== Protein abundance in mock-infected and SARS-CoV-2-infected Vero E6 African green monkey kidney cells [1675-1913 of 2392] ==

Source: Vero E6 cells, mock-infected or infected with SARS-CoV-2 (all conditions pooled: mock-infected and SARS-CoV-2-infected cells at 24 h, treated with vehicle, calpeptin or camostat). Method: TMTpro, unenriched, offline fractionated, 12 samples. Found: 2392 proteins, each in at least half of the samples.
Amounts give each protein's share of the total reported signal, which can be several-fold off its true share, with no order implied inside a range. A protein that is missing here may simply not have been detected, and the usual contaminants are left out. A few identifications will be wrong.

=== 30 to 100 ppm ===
  A0A0D9QYX7 – Glutathione S-transferase omega
  A0A0D9QZM0 – Aladin seven-bladed propeller domain-containing protein
  A0A0D9R478 – NADH dehydrogenase [ubiquinone] 1 beta subcomplex subunit 4
  A0A0D9R7N4 – SMC_N domain-containing protein
  A0A0D9R8Q0 – Discs large MAGUK scaffold protein 1
  A0A0D9RA19 – Aldo_ket_red domain-containing protein
  A0A0D9RLK7 – V-type proton ATPase subunit D
  A0A0D9S3J0 – Tim44 domain-containing protein
  A0A0D9S3Y0 – Methyltransf_25 domain-containing protein
  A0A0D9S944 – Actin-related protein 2/3 complex subunit 3
  A0A0D9S9G7 – Ribosomal protein L37
  A0A0D9S9T8 – Small nuclear ribonucleoprotein G
  A0A0D9SB66 – UBIQUITIN_CONJUGAT_2 domain-containing protein
  A0A0D9SC59 – PCI domain-containing protein
  A0A0D9SDU5 – Large ribosomal subunit protein uL14m
  AAMDC – Adipogenesis associated Mth938 domain containing
  AATF – Apoptosis antagonizing transcription factor
  ABCC1 – ATP binding cassette subfamily C member 1
  ABCC4 – ATP binding cassette subfamily C member 4
  ABHD11 – Abhydrolase domain containing 11
  ABLIM3 – Actin binding LIM protein family member 3
  ACO1 – Aconitase 1
  AGFG1 – ArfGAP with FG repeats 1
  AGL – Amylo-alpha-1, 6-glucosidase, 4-alpha-glucanotransferase
  AGO2 – Protein argonaute-2
  ALAD – Delta-aminolevulinic acid dehydratase
  ALDH3A2 – Aldehyde dehydrogenase
  ANAPC2 – Anaphase promoting complex subunit 2
  ANP32E – Acidic nuclear phosphoprotein 32 family member E
  AQR – RNA helicase aquarius
  ARMC1 – Armadillo repeat-containing protein 1
  ATL3 – Atlastin GTPase 3
  ATP5MD – ATP synthase membrane subunit DAPIT
  BAG2 – BCL2 associated athanogene 2
  BAG5 – BCL2 associated athanogene 5
  BZW2 – Basic leucine zipper and W2 domains 2
  C19orf53 – Chromosome 19 open reading frame 53
  CARM1 – Coactivator associated arginine methyltransferase 1
  CC2D1A – Coiled-coil and C2 domain containing 1A
  CCDC22 – Coiled-coil domain containing 22
  CCDC86 – Coiled-coil domain containing 86
  CD109 – CD109 molecule
  CD2BP2 – CD2 cytoplasmic tail binding protein 2
  CDCA8 – Cell division cycle associated 8
  CDK13 – Cyclin dependent kinase 13
  CDK9 – Cyclin dependent kinase 9
  CENPC – Centromere protein C
  CHMP7 – Charged multivesicular body protein 7
  CLIP2 – CAP-Gly domain containing linker protein 2
  CLPX – Caseinolytic mitochondrial matrix peptidase chaperone subunit
  CLTCL1 – Clathrin heavy chain
  CNOT9 – CCR4-NOT transcription complex subunit 9
  COLEC12 – Collectin subfamily member 12
  COMMD10 – COMM domain containing 10
  CPNE8 – Copine 8
  CPSF1 – Cleavage and polyadenylation specific factor 1
  CRTC1 – CREB regulated transcription coactivator 1
  CSK – Tyrosine-protein kinase
  CSNK2A2 – Casein kinase 2 alpha 2
  CSTF1 – Cleavage stimulation factor subunit 1
  CSTF2T – Cleavage stimulation factor subunit 2 tau variant
  CTTNBP2NL – CTTNBP2 N-terminal like
  CWC27 – CWC27 spliceosome associated cyclophilin
  CYB5R3 – NADH-cytochrome b5 reductase
  CYP20A1 – Cytochrome P450 family 20 subfamily A member 1
  DCTPP1 – dCTP pyrophosphatase 1
  DDX27 – DEAD-box helicase 27
  DHODH – Dihydroorotate dehydrogenase (quinone), mitochondrial
  DHX16 – DEAH-box helicase 16
  DHX33 – DEAH-box helicase 33
  DNAAF5 – Dynein axonemal assembly factor 5
  DNAJB4 – DnaJ heat shock protein family (Hsp40) member B4
  DNAJC5 – J domain-containing protein
  DOCK7 – Dedicator of cytokinesis 7
  DSG2 – Desmoglein 2
  EIF4B – Eukaryotic translation initiation factor 4B
  ELP5 – Elongator acetyltransferase complex subunit 5
  EMC2 – ER membrane protein complex subunit 2
  ENY2 – Transcription and mRNA export factor ENY2
  EPB41L1 – Erythrocyte membrane protein band 4.1 like 1
  EPHB2 – EPH receptor B2
  EPS15L1 – Epidermal growth factor receptor pathway substrate 15 like 1
  ERCC6L – ERCC excision repair 6 like, spindle assembly checkpoint helicase
  ESD – S-formylglutathione hydrolase
  EXOC4 – Exocyst complex component 4
  EXOSC3 – Exosome component 3
  FERMT2 – Fermitin family member 2
  FMNL3 – Formin like 3
  FYCO1 – FYVE and coiled-coil domain containing 1
  GALNT12 – Polypeptide N-acetylgalactosaminyltransferase
  GINS3 – GINS complex subunit 3
  GIPC1 – GIPC PDZ domain containing family member 1
  GLA – Alpha-galactosidase
  GNB2 – G protein subunit beta 2
  GOLGA3 – Golgin A3
  GOSR1 – Golgi SNAP receptor complex member 1
  GPD2 – Glycerol-3-phosphate dehydrogenase
  GPNMB – Glycoprotein nmb
  GRSF1 – G-rich RNA sequence binding factor 1
  GSK3A – Glycogen synthase kinase 3 alpha
  GSTK1 – Glutathione S-transferase kappa
  GTF3C5 – General transcription factor IIIC subunit 5
  HDDC3 – HD domain containing 3
  HEXIM1 – HEXIM P-TEFb complex subunit 1
  HMBS – Hydroxymethylbilane synthase
  HNF1B – HNF1 homeobox B
  HSDL2 – Hydroxysteroid dehydrogenase like 2
  HSPA13 – Heat shock protein family A (Hsp70) member 13
  HTRA2 – HtrA serine peptidase 2
  IDH3A – Isocitrate dehydrogenase
  IK – IK cytokine
  IKBIP – IKBKB interacting protein
  IMP3 – IMP U3 small nucleolar ribonucleoprotein 3
  IPO9 – Importin 9
  IQGAP2 – IQ motif containing GTPase activating protein 2
  IRF2BP1 – Interferon regulatory factor 2 binding protein 1
  ISY1 – Pre-mRNA-splicing factor ISY1 homolog
  KIF2C – Kinesin-like protein
  KLC2 – Kinesin light chain 2
  LAMB1 – Laminin subunit beta 1
  LARP4 – La ribonucleoprotein domain family member 4
  LIMD2 – LIM domain containing 2
  LRBA – LPS responsive beige-like anchor protein
  LRRC40 – Leucine rich repeat containing 40
  MAP4K4 – Mitogen-activated protein kinase kinase kinase kinase 4
  MAPK1 – Mitogen-activated protein kinase
  MBD3 – Methyl-CpG binding domain protein 3
  MEA1 – Male-enhanced antigen 1
  MED15 – Mediator of RNA polymerase II transcription subunit 15
  MGME1 – Mitochondrial genome maintenance exonuclease 1
  MINPP1 – Multiple inositol-polyphosphate phosphatase 1
  MIOS – Meiosis regulator for oocyte development
  MPI – Mannose-6-phosphate isomerase
  MRM3 – Mitochondrial rRNA methyltransferase 3
  MRPL12 – Mitochondrial ribosomal protein L12
  MRPL52 – Mitochondrial ribosomal protein L52
  MRPS5 – Mitochondrial ribosomal protein S5
  MTOR – Serine/threonine-protein kinase mTOR
  MTRR – 5-methyltetrahydrofolate-homocysteine methyltransferase reductase
  NAGLU – N-acetyl-alpha-glucosaminidase
  NANS – N-acetylneuraminate synthase
  NBN – Nibrin
  NDUFS7 – NADH:ubiquinone oxidoreductase core subunit S7
  NECAP1 – NECAP endocytosis associated 1
  NFYC – Nuclear transcription factor Y subunit gamma
  NIF3L1 – NIF3-like protein 1
  NOP16 – Nucleolar protein 16
  NTPCR – Nucleoside-triphosphatase, cancer-related
  NUP35 – Nucleoporin NUP53
  NUP98 – Nucleoporin 98
  OVCA2 – OVCA2 serine hydrolase domain containing
  PACSIN2 – Protein kinase C and casein kinase substrate in neurons 2
  PAPOLA – Poly(A) polymerase
  PAPSS2 – 3-phosphoadenosine 5-phosphosulfate synthase 2
  PARP3 – Poly [ADP-ribose] polymerase
  PCYOX1 – Prenylcysteine oxidase 1
  PCYT2 – Phosphate cytidylyltransferase 2, ethanolamine
  PDS5B – PDS5 cohesin associated factor B
  PELO – Protein pelota homolog
  PFDN6 – Prefoldin subunit 6
  PGAM5 – PGAM family member 5, mitochondrial serine/threonine protein phosphatase
  PI4K2A – Phosphatidylinositol 4-kinase type 2 alpha
  PIK3R1 – Phosphoinositide-3-kinase regulatory subunit 1
  PIP4K2C – Phosphatidylinositol-5-phosphate 4-kinase type 2 gamma
  PISD – Phosphatidylserine decarboxylase proenzyme, mitochondrial
  PMPCB – Peptidase, mitochondrial processing beta subunit
  POFUT2 – Protein O-fucosyltransferase 2
  POLD2 – DNA polymerase delta 2, accessory subunit
  POLR1B – DNA-directed RNA polymerase subunit beta
  POLR2B – DNA-directed RNA polymerase subunit beta
  POLRMT – DNA-directed RNA polymerase
  PPM1F – Protein phosphatase, Mg2+/Mn2+ dependent 1F
  PPP1R21 – Protein phosphatase 1 regulatory subunit 21
  PPP1R8 – Protein phosphatase 1 regulatory subunit 8
  PPP4R1 – Protein phosphatase 4 regulatory subunit 1
  PPP4R3A – Protein phosphatase 4 regulatory subunit 3A
  PSMA4 – Proteasome subunit alpha type
  PSMD10 – Proteasome 26S subunit, non-ATPase 10
  PSMD5 – Proteasome 26S subunit, non-ATPase 5
  PTK2 – Protein tyrosine kinase 2
  PTPN13 – Protein tyrosine phosphatase non-receptor type 13
  PTPN3 – Tyrosine-protein phosphatase non-receptor type
  PUM1 – Pumilio RNA binding family member 1
  QSOX2 – Sulfhydryl oxidase
  RAB3GAP1 – RAB3 GTPase activating protein catalytic subunit 1
  RAD21 – RAD21 cohesin complex component
  RASA1 – RAS p21 protein activator 1
  RAVER1 – Ribonucleoprotein, PTB binding 1
  RBM10 – RNA binding motif protein 10
  ROCK2 – Rho-associated protein kinase
  RPA1 – Replication protein A subunit
  RPAP3 – RNA polymerase II associated protein 3
  RPS6KA3 – Ribosomal protein S6 kinase
  RRP7A – Ribosomal RNA processing 7 homolog A
  RRP9 – Ribosomal RNA processing 9, U3 small nucleolar RNA binding protein
  SACM1L – SAC1 like phosphatidylinositide phosphatase
  SDF2 – Stromal cell derived factor 2
  SEC13 – SEC13 homolog, nuclear pore and COPII coat complex component
  SEC24A – SEC24 homolog A, COPII coat complex component
  SEPHS1 – Selenophosphate synthetase 1
  SERPINB1 – Serpin family B member 1
  SETD3 – Protein-histidine N-methyltransferase
  SHMT1 – Serine hydroxymethyltransferase
  SLC16A1 – Solute carrier family 16 member 1
  SLC25A11 – Solute carrier family 25 member 11
  SLC9A3R1 – Na(+)/H(+) exchange regulatory cofactor NHE-RF
  SNX27 – Sorting nexin 27
  SORBS1 – Sorbin and SH3 domain containing 1
  SPCS2 – Signal peptidase complex subunit 2
  STAT3 – Signal transducer and activator of transcription
  STRAP – Serine/threonine kinase receptor associated protein
  SUCLG1 – Succinate--CoA ligase
  SUPT4H1 – Transcription elongation factor SPT4
  TARS2 – Threonyl-tRNA synthetase 2, mitochondrial
  TCAF1 – TRPM8 channel associated factor 1
  TIMM44 – Mitochondrial import inner membrane translocase subunit TIM44
  TMEM102 – Transmembrane protein 102
  TMEM109 – Transmembrane protein 109
  TPD52 – Tumor protein D52
  TRIP10 – Thyroid hormone receptor interactor 10
  TSNAX – Translin associated factor X
  TST – Sulfurtransferase
  TUBA4A – Tubulin alpha chain
  TUBGCP4 – Gamma-tubulin complex component
  UBAP2 – Ubiquitin associated protein 2
  UBE2Z – Ubiquitin conjugating enzyme E2 Z
  UBE4A – Ubiquitination factor E4A
  UCK2 – Uridine-cytidine kinase
  URGCP – Upregulator of cell proliferation
  VCAN – Versican
  VDAC2 – Voltage dependent anion channel 2
  WDHD1 – WD repeat and HMG-box DNA binding protein 1
  WDR70 – WD repeat domain 70
  WDR91 – WD repeat domain 91
  XPOT – Exportin-T
  XRCC1 – X-ray repair cross complementing 1
  ZC3H18 – Zinc finger CCCH-type containing 18
  ZC3H7A – Zinc finger CCCH-type containing 7A
  ZCCHC8 – Zinc finger CCHC-type containing 8